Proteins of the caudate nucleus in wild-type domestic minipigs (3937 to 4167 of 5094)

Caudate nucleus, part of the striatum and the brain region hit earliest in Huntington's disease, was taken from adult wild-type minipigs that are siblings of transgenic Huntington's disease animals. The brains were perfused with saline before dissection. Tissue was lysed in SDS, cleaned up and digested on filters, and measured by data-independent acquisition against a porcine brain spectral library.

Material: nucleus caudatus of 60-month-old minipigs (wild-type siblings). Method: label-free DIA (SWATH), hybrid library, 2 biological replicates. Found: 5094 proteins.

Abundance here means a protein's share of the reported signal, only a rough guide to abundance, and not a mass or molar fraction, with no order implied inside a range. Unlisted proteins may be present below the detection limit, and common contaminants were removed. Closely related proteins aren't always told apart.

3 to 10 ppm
gene	name
A0A5G2QLQ5	
A0A8D0WIA3	
A0A8W4F8U6	Ig-like domain-containing protein
A0A8W4FPA2	
A0A8W4FQS3	SH2 domain-containing protein
ABCA1	P-type phospholipid transporter
ABCB10	ATP-binding cassette sub-family B member 10, mitochondrial
ABHD3	Phospholipase ABHD3
ABRACL	Costars family protein ABRACL
ACAD10	Acyl-CoA dehydrogenase family member 10
ACP2	Lysosomal acid phosphatase
AFG2A	ATPase family gene 2 protein homolog A
AGO2	Protein argonaute-2
AIDA	Axin interactor, dorsalization-associated protein
AIF1	Allograft inflammatory factor 1
AIMP2	Aminoacyl tRNA synthase complex-interacting multifunctional protein 2
AKAP9	A-kinase anchoring protein 9
ANAPC4	Anaphase-promoting complex subunit 4
ANKLE2	Ankyrin repeat and LEM domain-containing protein 2
APBB2	Amyloid beta protein binding family B member 2
APOOL	MICOS complex subunit
ARAP1	ArfGAP with RhoGAP domain, ankyrin repeat and PH domain 1
ARB2A	ARB2 cotranscriptional regulator A
ARHGAP12	Rho GTPase-activating protein 12
ARHGAP39	Rho GTPase-activating protein 39
ARL15	ADP-ribosylation factor-like protein 15
ARL2BP	ADP-ribosylation factor-like protein 2-binding protein
ASMTL	Acetylserotonin O-methyltransferase like
ATPAF2	ATP synthase mitochondrial F1 complex assembly factor 2
AVEN	Apoptosis and caspase activation inhibitor
B3GAT3	Galactosylgalactosylxylosylprotein 3-beta-glucuronosyltransferase
BAX	Apoptosis regulator BAX
BCAR1	Breast cancer anti-estrogen resistance protein 1
BCL2L1	Bcl-2-like protein 1
BDH1	D-beta-hydroxybutyrate dehydrogenase, mitochondrial
BGN	Biglycan
BLOC1S1	Biogenesis of lysosome-related organelles complex 1 subunit 1
BOLA1	BolA family member 1
BTBD17	BTB/POZ domain-containing protein 17
CAB39L	Calcium binding protein 39 like
CACNG8	Voltage-dependent calcium channel gamma-8 subunit
CALCR	Calcitonin receptor
CAMTA2	Calmodulin-binding transcription activator 2
CAV1	Caveolin-1
CCDC51	Coiled-coil domain containing 51
CDH20	Cadherin-20
CDH8	Cadherin 8
CDK14	Cyclin-dependent kinase 14
CELF3	CUGBP Elav-like family member 3
CELSR2	Cadherin EGF LAG seven-pass G-type receptor 2
CHMP2B	Charged multivesicular body protein 2B
CHRM4	Muscarinic acetylcholine receptor
CISD3	CDGSH iron sulfur domain 3
CMC1	COX assembly mitochondrial protein
CNST	Consortin isoform X1
COA6	Cytochrome c oxidase assembly factor 6 homolog
COG3	Conserved oligomeric Golgi complex subunit 3
COL6A2	Collagen alpha-2(VI) chain
COMMD10	COMM domain containing 10
COMMD3	COMM domain-containing protein 3
COPZ1	Coatomer subunit zeta
CTBP2	C-terminal-binding protein 2
CXADR	CXADR Ig-like cell adhesion molecule
CYP20A1	Cytochrome P450 family 20 subfamily A member 1
DDX23	Probable ATP-dependent RNA helicase DDX23
DERL1	Derlin
DESI1	palmitoyl-protein hydrolase
DGKG	Diacylglycerol kinase
DHRS1	Dehydrogenase/reductase 1
DHX36	ATP-dependent DNA/RNA helicase DHX36
DIAPH1	Protein diaphanous homolog 1
DLGAP1	DLG associated protein 1
DNAJB14	DnaJ homolog subfamily B member 14
DOCK10	Dedicator of cytokinesis 10
DPY30	Protein dpy-30 homolog
DUSP23	Dual specificity protein phosphatase 23
DYSF	Dysferlin
EFHD1	EF-hand domain family member D1
ENY2	Transcription and mRNA export factor ENY2
EXTL2	Exostosin-like 2
F1RRC2	
FADS6	Fatty acid desaturase 6
FAIM	Fas apoptotic inhibitory molecule 1
FAM171B	Family with sequence similarity 171 member B
FAM91A1	Family with sequence similarity 91 member A1
FAM98C	Family with sequence similarity 98 member C
FCER1G	High affinity immunoglobulin epsilon receptor subunit gamma
FGF2	Fibroblast growth factor
FNDC3A	Fibronectin type-III domain-containing protein 3A
FUBP3	Far upstream element binding protein 3
FXN	Frataxin, mitochondrial
GATM	Glycine amidinotransferase, mitochondrial
GCAT	Glycine C-acetyltransferase
GJC2	Gap junction protein
GNA12	G protein subunit alpha 12
GOPC	Golgi-associated PDZ and coiled-coil motif-containing protein
GOSR2	Golgi SNAP receptor complex member 2
GRM8	Glutamate metabotropic receptor 8
GSG1L	Germ cell-specific gene 1-like protein
GULP1	PTB domain-containing engulfment adapter protein 1
HACE1	E3 ubiquitin-protein ligase HACE1
HBE1	Hemoglobin subunit epsilon
HCN2	Hyperpolarization activated cyclic nucleotide gated potassium and sodium channel 2
HIGD1A	HIG1 domain family member 1A, mitochondrial isoform a
HM13	Histocompatibility minor 13
HTRA1	HtrA serine peptidase 1
IFIT5	Interferon induced protein with tetratricopeptide repeats 5
IGSF9B	Protein turtle homolog B
IPCEF1	Interaction protein for cytohesin exchange factors 1
IPO13	Importin-13
IQSEC3	IQ motif and SEC7 domain-containing protein 3
ITPK1	Inositol-tetrakisphosphate 1-kinase
JAK1	Tyrosine-protein kinase
KIAA0930	KIAA0930
KIAA1549	KIAA1549
LAMA1	Basement membrane-specific heparan sulfate proteoglycan core protein
LBR	Delta(14)-sterol reductase LBR
LCLAT1	1-acylglycerol-3-phosphate O-acyltransferase 8
LGALS3BP	Galectin-3-binding protein
LRP1B	Low-density lipoprotein receptor-related protein 1B
LRRFIP1	LRR binding FLII interacting protein 1
LSM12	LSM12 homolog
LSM8	U6 snRNA-associated Sm-like protein LSm8
LTN1	E3 ubiquitin-protein ligase listerin
LUC7L2	RNA-binding protein Luc7-like
MAGOH	Mago homolog, exon junction complex subunit
MB	Myoglobin
MBLAC1	Metallo-beta-lactamase domain-containing protein 1
MEGF10	Multiple epidermal growth factor-like domains protein 10
MERTK	Tyrosine-protein kinase Mer
MFSD4A	Major facilitator superfamily domain containing 4A
MIPEP	Mitochondrial intermediate peptidase
MOXD1	DBH-like monooxygenase protein 1
MRPL15	Large ribosomal subunit protein uL15m
MRPL2	Large ribosomal subunit protein uL2m
MRPL44	Large ribosomal subunit protein mL44
MRPL58	Large ribosomal subunit protein mL62
MRPS17	Small ribosomal subunit protein uS17m
MRPS34	Mitochondrial ribosomal protein S34
MSI2	RNA-binding protein Musashi homolog 2
MVD	Diphosphomevalonate decarboxylase
MYG1	MYG1 exonuclease
NADSYN1	Glutamine-dependent NAD(+) synthetase
NHP2	H/ACA ribonucleoprotein complex subunit 2
NPEPL1	Probable aminopeptidase NPEPL1
NSMF	NMDA receptor synaptonuclear signaling and neuronal migration factor
NUDCD1	NudC domain-containing protein 1
NUDT21	Cleavage and polyadenylation specificity factor subunit 5
NUP155	Nuclear pore complex protein Nup155
NYAP2	Neuronal tyrosine-phosphorylated phosphoinositide-3-kinase adaptor 2
OSBPL10	Oxysterol-binding protein
OSGEP	N(6)-L-threonylcarbamoyladenine synthase
PAAF1	Proteasomal ATPase-associated factor 1
PCK2	Phosphoenolpyruvate carboxykinase [GTP], mitochondrial
PFDN4	Prefoldin subunit 4
PLCB2	1-phosphatidylinositol 4,5-bisphosphate phosphodiesterase
PNCK	Calcium/calmodulin-dependent protein kinase type 1B
POFUT1	GDP-fucose protein O-fucosyltransferase 1
PORCN	Protein-serine O-palmitoleoyltransferase porcupine
PPCDC	Phosphopantothenoylcysteine decarboxylase
PPP1R16B	Protein phosphatase 1 regulatory inhibitor subunit 16B
PPTC7	Protein phosphatase
PRKAG1	5'-AMP-activated protein kinase subunit gamma-1
PRPF6	Pre-mRNA-processing factor 6
PRR36	Proline rich 36
PRR7	Proline rich 7, synaptic
PSMG2	Proteasome assembly chaperone 2
PTDSS1	Phosphatidylserine synthase
PTPRG	Receptor-type tyrosine-protein phosphatase gamma
RABL3	Rab-like protein 3
RAP2C	Ras-related protein Rap-2
RBM8A	RNA-binding protein 8A
RGS12	Regulator of G protein signaling 12
RGS7BP	Regulator of G protein signaling 7 binding protein
RIPOR1	Rho family-interacting cell polarization regulator 1
RNF11	RING finger protein 11
ROBO1	Roundabout guidance receptor 1
RPAP1	RNA polymerase II associated protein 1
RSC1A1	Regulator of solute carriers 1
SAP18	Histone deacetylase complex subunit SAP18
SEC24A	SEC24 homolog A, COPII coat complex component
SEMA7A	Semaphorin-7A
SEPHS2	Selenide, water dikinase 2
SFRP1	Secreted frizzled-related protein 1
SHC3	SHC adaptor protein 3
SHISA9	Shisa family member 9
SIAE	Sialate O-acetylesterase
SLC12A6	Solute carrier family 12 member 6
SLC25A40	Mitochondrial glutathione transporter SLC25A40
SLC38A1	Solute carrier family 38 member 1
SLC39A6	Zinc transporter ZIP6
SLC7A10	Asc-type amino acid transporter 1
SMG9	Nonsense-mediated mRNA decay factor SMG9
SMIM12	Small integral membrane protein 12
SMPD1	Sphingomyelin phosphodiesterase
SNF8	Vacuolar-sorting protein SNF8
SORL1	Sortilin-related receptor
SPAST	Spastin
SRP9	Signal recognition particle 9 kDa protein
SRPRA	SRP receptor subunit alpha
STIM2	Stromal interaction molecule 2
STRN4	Striatin-4
SVIP	Small VCP interacting protein
SYT6	Synaptotagmin 6
TAOK2	Serine/threonine-protein kinase TAO2
TCERG1	Transcription elongation regulator 1
TCF25	Transcription factor 25
TDRKH	Tudor and KH domain-containing protein
TFB1M	rRNA adenine N(6)-methyltransferase
TGFBRAP1	Transforming growth factor beta receptor associated protein 1
THUMPD1	THUMP domain-containing protein 1
TIA1	Cytotoxic granule associated RNA binding protein TIA1
TIAM2	TIAM Rac1 associated GEF 2
TMCC2	Transmembrane and coiled-coil domain family 2
TMCO1	Calcium load-activated calcium channel
TMEM120A	Transmembrane protein 120A
TMOD3	Tropomodulin 3
TRAPPC14	Trafficking protein particle complex subunit 14
TRAPPC2	Trafficking protein particle complex subunit 2
TUSC3	Tumor suppressor candidate 3
UBAC1	Ubiquitin-associated domain-containing protein 1
UBE4B	Ubiquitin conjugation factor E4
UBXN4	UBX domain-containing protein 4
URM1	Ubiquitin-related modifier 1
UROS	Uroporphyrinogen-III synthase
YIF1B	Protein YIF1
YTHDF3	YTH domain-containing family protein
ZC3HAV1	Zinc finger CCCH-type antiviral protein 1 isoform 1
ZER1	Protein zer-1 homolog
ZNRF2	E3 ubiquitin-protein ligase ZNRF2
ZYG11B	Protein zyg-11 homolog B